Title: Proteome of benign human colonic mucosa from colorectal cancer patients (1 to 362 of 3260)

Benign colonic mucosa was taken away from the tumour in colorectal cancer resections, stripped of the muscularis propria and frozen. Proteins were extracted in urea buffer and measured by label-free shotgun mass spectrometry. The samples are the normal side of matched tumour–normal pairs.

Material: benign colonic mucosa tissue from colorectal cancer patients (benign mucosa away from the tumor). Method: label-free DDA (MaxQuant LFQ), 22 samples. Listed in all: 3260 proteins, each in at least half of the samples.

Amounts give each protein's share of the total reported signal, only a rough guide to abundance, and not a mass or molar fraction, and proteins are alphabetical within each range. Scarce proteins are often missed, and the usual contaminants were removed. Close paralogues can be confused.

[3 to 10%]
gene_name	description
ALB	Albumin
HBA1	Hemoglobin subunit alpha

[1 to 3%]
gene	description
ACTG1	Actin, cytoplasmic 2
ACTG2	Actin, gamma-enteric smooth muscle
FCGBP	IgGFc-binding protein
HBB	Hemoglobin subunit beta

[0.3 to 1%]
gene	protein
ACTN4	Alpha-actinin-4
AHNAK	Neuroblast differentiation-associated protein AHNAK
ANXA2/ANXA2P2	Annexin A2
APOA1	Apolipoprotein A-I
ATP5F1A	ATP synthase F(1) complex subunit alpha, mitochondrial
ATP5F1B	ATP synthase F(1) complex subunit beta, mitochondrial
C3	Complement C3
CA1	Carbonic anhydrase 1
CA2	Carbonic anhydrase 2
CDH17	Cadherin-17
CFL1	Cofilin-1
CLCA1	Calcium-activated chloride channel regulator 1
CLTC	Clathrin heavy chain 1
COL14A1	Collagen alpha-1(XIV) chain
COL6A3	Collagen alpha-3(VI) chain
EEF1A1	Elongation factor 1-alpha 1
FABP1	Fatty acid-binding protein, liver
FLNA	Filamin-A
FLNB	Filamin-B
H2AC6/H2AC25/H2AC4	Histone H2A type 1-C
H2BC14/H2BC15/H2BC9	Histone H2B type 1-M
HP	Haptoglobin
HSP90B1	Endoplasmin
HSPA8	Heat shock cognate 71 kDa protein
IGL@	IGL@ protein
KRT20	Keratin, type I cytoskeletal 20
KRT8	Keratin, type II cytoskeletal 8
LMNA	Prelamin-A/C
MDH2	Malate dehydrogenase, mitochondrial
MUC2	Mucin 2, oligomeric mucus/gel-forming
MYH11	Myosin-11
MYH9	Myosin-9
PDIA3	Protein disulfide-isomerase A3
PKM	Pyruvate kinase PKM
PLEC	Plectin
SELENBP1	Methanethiol oxidase
SERPINA1	Serpin family A member 1
SPTAN1	Spectrin alpha chain, non-erythrocytic 1
TF	Transferrin, isoform CRA_c
TPI1	Triosephosphate isomerase
TUBA1B	Tubulin alpha-1B chain
TUBB4B	Tubulin beta-4B chain
VIM	Vimentin
YWHAE	14-3-3 protein epsilon

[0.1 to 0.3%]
gene_name	description
A2M	Alpha-2-macroglobulin
ABHD16A	Phosphatidylserine lipase ABHD16A
ACAA2	3-ketoacyl-CoA thiolase, mitochondrial
ACAT1	Acetyl-CoA acetyltransferase, mitochondrial
ACO2	Aconitate hydratase, mitochondrial
ACTN1	Alpha-actinin-1
ACTR3	Actin-related protein 3
ADH1B	All-trans-retinol dehydrogenase [NAD(+)] ADH1B
ADH1C	Alcohol dehydrogenase 1C
AGR2	Anterior gradient protein 2 homolog
ALDH1A1	Aldehyde dehydrogenase 1A1
ALDH2	Aldehyde dehydrogenase, mitochondrial
ALDOA	Fructose-bisphosphate aldolase A
ANXA1	Annexin A1
ANXA5	Annexin A5
ANXA6	Annexin A6
ARHGDIA	Rho GDP-dissociation inhibitor 1
ATP1A1	Sodium/potassium-transporting ATPase subunit alpha-1
B4DE59	cDNA FLJ60424, highly similar to Junction plakoglobin
CALM3/CALM2/CALM1	Calmodulin-3
CALR	Calreticulin
CAP1	Adenylyl cyclase-associated protein 1
CKB	Creatine kinase B-type
CKMT1A	Creatine kinase U-type, mitochondrial
COX4I1	Cytochrome c oxidase subunit 4 isoform 1, mitochondrial
CP	Ceruloplasmin
CTNNA1	Catenin alpha-1
CTNNB1	Catenin beta-1
CTSD	Cathepsin D
DCN	Decorin
DKFZp686E23209	Ig-like domain-containing protein
DSP	Desmoplakin
DYNC1H1	Cytoplasmic dynein 1 heavy chain 1
EEF2	Elongation factor 2
ENO1	Alpha-enolase
EPPK1	Epiplakin
ETHE1	Persulfide dioxygenase ETHE1, mitochondrial
FBN1	Fibrillin-1
FGA	Fibrinogen alpha chain
FGB	Fibrinogen beta chain
FGG	Fibrinogen gamma chain
GANAB	Neutral alpha-glucosidase AB
GAPDH	Glyceraldehyde-3-phosphate dehydrogenase
GC	Vitamin D-binding protein
GDI2	Rab GDP dissociation inhibitor beta
GPI	Glucose-6-phosphate isomerase
GSN	Gelsolin
H1-4	Histone H1.4
H3-7	Histone H3-7
H4C1	Histone H4
HADH	Hydroxyacyl-coenzyme A dehydrogenase, mitochondrial
HADHA	Trifunctional enzyme subunit alpha, mitochondrial
HBD	Hemoglobin subunit delta
HEL-213	Epididymis luminal protein 213
HMGCS2	Hydroxymethylglutaryl-CoA synthase, mitochondrial
HNRNPA2B1	Heterogeneous nuclear ribonucleoproteins A2/B1
HNRNPK	Heterogeneous nuclear ribonucleoprotein K
HNRNPU	Heterogeneous nuclear ribonucleoprotein U
HPX	Hemopexin
HSP90AA1	Heat shock protein HSP 90-alpha
HSP90AB1	Heat shock protein HSP 90-beta
HSPA1B/HSPA1A	Heat shock 70 kDa protein 1B
HSPA5	Endoplasmic reticulum chaperone BiP
HSPA9	Stress-70 protein, mitochondrial
HSPD1	60 kDa heat shock protein, mitochondrial
HSPG2	Basement membrane-specific heparan sulfate proteoglycan core protein
IDH1	Isocitrate dehydrogenase [NADP] cytoplasmic
IDH2	Isocitrate dehydrogenase [NADP], mitochondrial
IGHM	Immunoglobulin heavy constant mu
IQGAP1	Ras GTPase-activating-like protein IQGAP1
KRT18	Keratin, type I cytoskeletal 18
KRT19	Keratin, type I cytoskeletal 19
LDHA	L-lactate dehydrogenase A chain
LGALS3	Galectin-3
LGALS4	Galectin-4
LPP	Lipoma-preferred partner
LRPPRC	Leucine-rich PPR motif-containing protein, mitochondrial
LUM	Lumican
MSN	Moesin
MVP	Major vault protein
MYH14	Myosin-14
ND2	NADH-ubiquinone oxidoreductase chain 2
NME2	Nucleoside diphosphate kinase B
P4HB	Protein disulfide-isomerase
PARK7	Parkinson disease protein 7
PDIA4	Protein disulfide-isomerase A4
PDLIM1	PDZ and LIM domain protein 1
PEBP1	Phosphatidylethanolamine-binding protein 1
PFN1	Profilin-1
PGAM1	Phosphoglycerate mutase 1
PGK1	Phosphoglycerate kinase 1
PPIA	Peptidyl-prolyl cis-trans isomerase A
PPIB	Peptidyl-prolyl cis-trans isomerase B
PRDX1	Peroxiredoxin-1
PRDX2	Peroxiredoxin-2
PRDX5	Peroxiredoxin-5, mitochondrial
PRDX6	Peroxiredoxin-6
RPLP1	Large ribosomal subunit protein P1
S100A6	Protein S100-A6
SCAMP3	Secretory carrier-associated membrane protein 3
SPTBN1	Spectrin beta chain, non-erythrocytic 1
SQOR	Sulfide:quinone oxidoreductase, mitochondrial
TAGLN	Transgelin
TFF3	Trefoil factor 3
TKT	Transketolase
TLN1	Talin-1
TMSB4X	Thymosin beta-4
TPM1	Tropomyosin 1
TPM3	Tropomyosin alpha-3 chain
TST	Thiosulfate sulfurtransferase
TUBB8	Tubulin beta-8 chain
TUFM	Elongation factor Tu, mitochondrial
TXN	Thioredoxin
TXNDC5	Thioredoxin domain-containing protein 5
UBA1	Ubiquitin-like modifier-activating enzyme 1
UGDH	UDP-glucose 6-dehydrogenase
UQCRC1	Cytochrome b-c1 complex subunit 1, mitochondrial
VCL	Vinculin
VCP	Transitional endoplasmic reticulum ATPase
WDR1	WD repeat-containing protein 1
XRCC5	X-ray repair cross-complementing protein 5
YWHAZ	14-3-3 protein zeta/delta

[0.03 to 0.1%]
symbol	protein_name
A1BG	Alpha-1B-glycoprotein
ACADS	Short-chain specific acyl-CoA dehydrogenase, mitochondrial
ACADVL	Very long-chain specific acyl-CoA dehydrogenase, mitochondrial
ACO1	Cytoplasmic aconitate hydratase
ACTR2	Actin-related protein 2
ADH5	Alcohol dehydrogenase class-3
AK2	Adenylate kinase 2, mitochondrial
AKR1A1	Aldo-keto reductase family 1 member A1
ALDH1B1	Aldehyde dehydrogenase X, mitochondrial
ANXA4	Annexin A4
APOA2	Apolipoprotein A-II
APOB	Apolipoprotein B-100
APRT	Adenine phosphoribosyltransferase
ARF1	ADP-ribosylation factor 1
ARHGAP1	Rho GTPase-activating protein 1
ARHGDIB	Rho GDP-dissociation inhibitor 2
ARPC2	Actin-related protein 2/3 complex subunit 2
ASAH1	Acid ceramidase
ATIC	Bifunctional purine biosynthesis protein ATIC
ATP1B1	Sodium/potassium-transporting ATPase subunit beta-1
ATP5PB	ATP synthase peripheral stalk subunit b, mitochondrial
ATP5PD	ATP synthase peripheral stalk subunit d, mitochondrial
ATP5PO	ATP synthase peripheral stalk subunit OSCP, mitochondrial
BLVRB	Flavin reductase (NADPH)
C1QBP	Complement component 1 Q subcomponent-binding protein, mitochondrial
CALD1	Caldesmon
CAND1	Cullin-associated NEDD8-dissociated protein 1
CANX	Calnexin
CAPN1	Calpain-1 catalytic subunit
CAPN2	Calpain-2 catalytic subunit
CAPNS1	Calpain small subunit 1
CAPZB	F-actin-capping protein subunit beta
CAT	Catalase
CBR1	Carbonyl reductase [NADPH] 1
CCT2	T-complex protein 1 subunit beta
CCT5	T-complex protein 1 subunit epsilon
CCT6A	T-complex protein 1 subunit zeta
CES2	Cocaine esterase
CFB	Complement factor B
CFH	Complement factor H
CHGA	Chromogranin-A
CKAP4	Cytoskeleton-associated protein 4
CLIC1	Chloride intracellular channel protein 1
CMPK1	UMP-CMP kinase
CNDP2	Cytosolic non-specific dipeptidase
COL6A1	Collagen alpha-1(VI) chain
COL6A2	Collagen alpha-2(VI) chain
COPA	Coatomer subunit alpha
COPB1	Coatomer subunit beta
COPG1	Coatomer subunit gamma-1
CORO1A	Coronin-1A
COX2	Cytochrome c oxidase subunit 2
COX5B	Cytochrome c oxidase subunit 5B, mitochondrial
CS	Citrate synthase, mitochondrial
CTNND1	Catenin delta-1
CTSB	Cathepsin B
CYC1	Cytochrome c1, heme protein, mitochondrial
CYCS	Cytochrome c
DDX39B	Spliceosome RNA helicase DDX39B
DES	Desmin
DHX9	ATP-dependent RNA helicase A
DPYSL2	Dihydropyrimidinase-related protein 2
DSG2	Desmoglein-2
DSTN	Destrin
ECH1	Delta(3,5)-Delta(2,4)-dienoyl-CoA isomerase, mitochondrial
ECHS1	Enoyl-CoA hydratase, mitochondrial
EEF1G	Elongation factor 1-gamma
EHD2	EH domain-containing protein 2
EIF4A1	Eukaryotic initiation factor 4A-I
EIF5A/EIF5AL1	Eukaryotic translation initiation factor 5A-1
EPRS1	Bifunctional glutamate/proline--tRNA ligase
ERP29	Endoplasmic reticulum resident protein 29
ESD	S-formylglutathione hydrolase
ETFA	Electron transfer flavoprotein subunit alpha, mitochondrial
ETFB	Electron transfer flavoprotein subunit beta
EZR	Ezrin
F13A1	Coagulation factor XIII A chain
FABP5	Fatty acid-binding protein 5
FASN	Fatty acid synthase
FH	Fumarate hydratase, mitochondrial
FHL1	Four and a half LIM domains protein 1
FN1	Fibronectin
FUCA1	Tissue alpha-L-fucosidase
GFPT1	Glutamine--fructose-6-phosphate aminotransferase [isomerizing] 1
GLUD1	Glutamate dehydrogenase 1, mitochondrial
GMDS	GDP-mannose 4,6 dehydratase
GNB1	Guanine nucleotide-binding protein G(I)/G(S)/G(T) subunit beta-1
GOT1	Aspartate aminotransferase, cytoplasmic
GOT2	Aspartate aminotransferase, mitochondrial
GSR	Glutathione reductase, mitochondrial
GSTP1	Glutathione S-transferase P
H1-5	Histone H1.5
HADHB	Trifunctional enzyme subunit beta, mitochondrial
hCG_1993905	Sulfotransferase
HINT1	Adenosine 5'-monophosphoramidase HINT1
HMGB1/HMGB1P1	High mobility group protein B1
HNRNPA1	Heterogeneous nuclear ribonucleoprotein A1
HNRNPA3	Heterogeneous nuclear ribonucleoprotein A3
HNRNPD	Heterogeneous nuclear ribonucleoprotein D0
HNRNPL	Heterogeneous nuclear ribonucleoprotein L
HNRNPM	Heterogeneous nuclear ribonucleoprotein M
HSD11B2	11-beta-hydroxysteroid dehydrogenase type 2
HSPB1	Heat shock protein beta-1
HYOU1	Hypoxia up-regulated protein 1
IMMT	MICOS complex subunit MIC60
IQGAP2	Ras GTPase-activating-like protein IQGAP2
ITLN1	Intelectin-1
JUP	Junction plakoglobin
KPNB1	Importin subunit beta-1
LAP3	Cytosol aminopeptidase
LCP1	Plastin-2
LDHB	L-lactate dehydrogenase B chain
LMNB1	Lamin-B1
MAOA	Amine oxidase [flavin-containing] A
MYL6	Myosin light polypeptide 6
MYO1C	Unconventional myosin-Ic
MYO1D	Unconventional myosin-Id
MZB1	Marginal zone B- and B1-cell-specific protein
NANS	N-acetylneuraminate-9-phosphate synthase
NCL	Nucleolin
NDRG1	Protein NDRG1
NDUFS1	NADH-ubiquinone oxidoreductase 75 kDa subunit, mitochondrial
NONO	Non-POU domain-containing octamer-binding protein
NPEPPS	Puromycin-sensitive aminopeptidase
NPM1	Nucleophosmin
OGDH	2-oxoglutarate dehydrogenase complex component E1
OGN	Mimecan
ORM1	Alpha-1-acid glycoprotein 1
PABPC1	Polyadenylate-binding protein 1
PADI2	Protein-arginine deiminase type-2
PAPSS2	Bifunctional 3'-phosphoadenosine 5'-phosphosulfate synthase 2
PCBP1	Poly(rC)-binding protein 1
PCK2	Phosphoenolpyruvate carboxykinase [GTP], mitochondrial
PDCD6IP	Programmed cell death 6-interacting protein
PDIA6	Protein disulfide-isomerase A6
PDXDC1	Pyridoxal-dependent decarboxylase domain-containing protein 1
PFKL	ATP-dependent 6-phosphofructokinase, liver type
PGD	6-phosphogluconate dehydrogenase, decarboxylating
PGM1	Phosphoglucomutase-1
PHB1	Prohibitin 1
PHB2	Prohibitin-2
PIGR	Polymeric immunoglobulin receptor
PLS1	Plastin-1
POSTN	Periostin
PPA1	Inorganic pyrophosphatase
PPP1CA	Serine/threonine-protein phosphatase PP1-alpha catalytic subunit
PPP2R1A	Serine/threonine-protein phosphatase 2A 65 kDa regulatory subunit A alpha isoform
PRDX3	Thioredoxin-dependent peroxide reductase, mitochondrial
PRELP	Prolargin
PRKDC	DNA-dependent protein kinase catalytic subunit
PSAP	Prosaposin
PSME1	Proteasome activator complex subunit 1
PSME2	Proteasome activator complex subunit 2
PYGB	Glycogen phosphorylase, brain form
Q6ZVX0	cDNA FLJ41981 fis, clone SMINT2011888, highly similar to Protein Tro alpha1 H,myeloma
RAB1A	Ras-related protein Rab-1A
RACK1	Small ribosomal subunit protein RACK1
RNH1	
RPL6	Large ribosomal subunit protein eL6
RPLP0	Large ribosomal subunit protein uL10
RPLP2	Large ribosomal subunit protein P2
RPN1	Dolichyl-diphosphooligosaccharide--protein glycosyltransferase subunit 1
RPN2	Dolichyl-diphosphooligosaccharide--protein glycosyltransferase subunit 2
RPS3	Small ribosomal subunit protein uS3
RPS3A	Small ribosomal subunit protein eS1
RPS4X	Small ribosomal subunit protein eS4, X isoform
RPSA	Small ribosomal subunit protein uS2
RRBP1	Ribosome-binding protein 1
SDHA	Succinate dehydrogenase [ubiquinone] flavoprotein subunit, mitochondrial
SFN	14-3-3 protein sigma
SFPQ	Splicing factor, proline- and glutamine-rich
SLC25A6	ADP/ATP translocase 3
SND1	Staphylococcal nuclease domain-containing protein 1
SOD2	Superoxide dismutase [Mn], mitochondrial
SRI	Sorcin
SUCLG1	Succinate--CoA ligase [ADP/GDP-forming] subunit alpha, mitochondrial
SUCLG2	Succinate--CoA ligase [GDP-forming] subunit beta, mitochondrial
TPM2	Tropomyosin beta chain
TPSAB1/TPSB2	Tryptase alpha/beta-1
TUBB	Tubulin beta chain
TUBB2B	Tubulin beta-2B chain
UGGT1	UDP-glucose:glycoprotein glucosyltransferase 1
UGP2	UTP--glucose-1-phosphate uridylyltransferase
UGT2B17/UGT2B15	UDP-glucuronosyltransferase 2B17
UQCRC2	Cytochrome b-c1 complex subunit 2, mitochondrial
VDAC1	Non-selective voltage-gated ion channel VDAC1
VDAC2	Non-selective voltage-gated ion channel VDAC2
VIL1	Villin-1
XRCC6	X-ray repair cross-complementing protein 6
YWHAG	14-3-3 protein gamma

Values are each protein's percentage share of the total signal, not absolute amounts. Blood proteins lead the list, with albumin and haemoglobin at the top and transferrin and haptoglobin also present, because the tissue holds blood. Smooth-muscle actin and myosin (ACTG2, MYH11) also rank high, likely from the muscularis mucosae, so the sample is less purely mucosal than its name suggests. Goblet-cell secretory products (MUC2, FCGBP, CLCA1) and epithelial markers such as KRT8, KRT20, CDH17, FABP1 and carbonic anhydrases 1 and 2 are also prominent, as expected for colonic epithelium.